# CNTNAP5 (Contactin-associated protein-like 5), Homo sapiens

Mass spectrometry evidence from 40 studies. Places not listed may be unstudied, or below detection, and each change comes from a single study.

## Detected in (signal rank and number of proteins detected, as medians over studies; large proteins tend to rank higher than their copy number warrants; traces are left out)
• COR-L24 cells [#1600 of 8500 (1 study)]
• cerebrospinal fluid [#740 of 1200 (5 studies, 610 to 1100)]
• entorhinal cortex [#1700 of 4800 (1 study)]
• prefrontal cortex [#2400 of 8500 (1 study)]
• medulloblastoma tumor [#2400 of 8300 (1 study)]
• hippocampus [#1800 of 4800 (3 studies, 1700 to 2600)]
• induced neurons [#2200 of 6500 (2 studies, 1300 to 3100)]
• CA1 region of hippocampus [#2100 of 5300 (1 study)]
• white matter [#2400 of 6900 (1 study)]
• iPSC-derived neurons [#2700 of 8100 (3 studies, 2200 to 5400)]
• hippocampal graft (Homo sapiens with Mus musculus) [#2700 of 7600 (1 study)]
• D283 Med cells [#3100 of 9600 (1 study)]
• cerebral cortex [#2400 of 5600 (3 studies, 2300 to 3200)]
• perirhinal cortex [#2300 of 4900 (1 study)]
• medulloblastoma [#3100 of 7700 (2 studies, 2400 to 3800)]
• SK-OV-3 cells [#2000 of 2900 (1 study)]
• temporal cortex [#2800 of 4800 (2 studies, 2300 to 3200)]
• occipital cortex [#2500 of 3800 (1 study)]
• PC-3 cells [#3200 of 6300 (2 studies, 3000 to 3500)]
• HaCaT cells [#3900 of 9000 (2 studies, 2100 to 5700)]
• premotor cortex [#2600 of 3700 (1 study)]
• iPSC-derived dopaminergic neurons [#4000 of 8800 (1 study)]
• KYSE-270 cells [#4100 of 8300 (1 study)]
• iPSC-derived neural cells [#4200 of 8300 (1 study)]
• SK-N-BE(2) cells [#4200 of 7600 (1 study)]
• U-87 MG cells [#4300 of 7400 (1 study)]
• 22Rv1 cells [#3600 of 5200 (1 study)]
• iPSC-derived endothelial cells [#4100 of 6700 (1 study)]
• GAMG cells [#4700 of 7400 (1 study)]
• RKO cells [#4900 of 7400 (1 study)]
• HEK293 cells [#5200 of 8200 (1 study)]
• MCF7 cells [#5300 of 8300 (1 study)]
• A549 cells [#5700 of 8200 (1 study)]

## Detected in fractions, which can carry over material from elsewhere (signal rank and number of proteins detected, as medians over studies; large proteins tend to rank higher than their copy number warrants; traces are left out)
• angular gyrus, sarkosyl-insoluble fraction [#1900 of 7500 (1 study)]

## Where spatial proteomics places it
• plasma membrane [iNeurons]

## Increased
• Ngn2-induced neurons (18 days) vs hiPSCs, in human hiPSC-derived Ngn2-induced neurons vs human hiPSCs: 13x (n=2)
• 9 days of differentiation vs undifferentiated iPSCs, in human iPSC-derived NGN2-induced glial-free excitatory neurons (igNeurons) differentiated from iPSCs: quantified only in Day 9 (n=3)
• day 15 vs day 9 of differentiation, in human iPSC-derived NGN2-induced glial-free excitatory neurons (igNeurons) differentiated from iPSCs: 1.9x (n=3)
• day 40 neurons vs undifferentiated iPSCs, in human iPSC-derived NGN2-induced glial-free excitatory neurons (igNeurons) differentiated from iPSCs: quantified only in Day 40 (n=3)
• day 7 of neuronal induction vs undifferentiated iPSCs, in human iPSC-derived cells carrying doxycycline-inducible NGN2, cultured feeder-free: quantified only in Day 7 neurons (n=3)
• day 14 of neuronal induction vs undifferentiated iPSCs, in human iPSC-derived cells carrying doxycycline-inducible NGN2, cultured feeder-free: quantified only in Day 14 neurons (n=3)
• iPSC-derived endothelial cells (day 21) vs undifferentiated iPSCs, in human iPSC-derived endothelial cells vs human induced pluripotent stem cells: 4.3x (n=3)
• day 21 of neuronal differentiation vs undifferentiated iPSCs, in human KOLF2.1J iPSCs differentiated into neurons in culture: 4.5x (n=5)
• day 28 of neuronal differentiation vs undifferentiated iPSCs, in human KOLF2.1J iPSCs differentiated into neurons in culture: 4.5x (n=5)
• retinoic acid in 10% FBS for 6 days vs undifferentiated, in human SH-SY5Y neuroblastoma cells: 5.5x (n=3)
• retinoic acid in 3% FBS for 6 days vs undifferentiated, in human SH-SY5Y neuroblastoma cells: 5.4x (n=3)

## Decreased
• H1N1 (MOI 5, 5 days) vs mock infection, in human iPSC-derived (KOLF2.1J) neurons differentiated for 21 days: 1.8x (n=3)
• HSV-1 (MOI 0.1, 5 days) vs mock infection, in human iPSC-derived (KOLF2.1J) neurons differentiated for 21 days: 2.3x (n=3)
• HSV-1 (MOI 1, 5 days) vs mock infection, in human iPSC-derived (KOLF2.1J) neurons differentiated for 21 days: 2.4x (n=3)

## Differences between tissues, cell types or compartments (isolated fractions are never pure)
• density fraction 4 (endo-lysosomal-enriched EVs) vs fraction 1 (plasma membrane-enriched EVs), in extracellular vesicles isolated by density gradient from postmortem brain tissue of individuals with Alzheimer's disease: 1.8x lower (n=8)

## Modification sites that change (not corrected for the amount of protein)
• S1151 phosphorylation (Q8WYK1): DYRK1A(WT)-SFB overexpression vs parental, in human RPE-1 retinal pigment epithelial cells: 3.6x higher (n=4)
• S1151 phosphorylation (Q8WYK1): kinase-dead DYRK1A(K188R)-SFB vs wild-type DYRK1A-SFB overexpression, in human RPE-1 retinal pigment epithelial cells: 3.7x lower (n=4)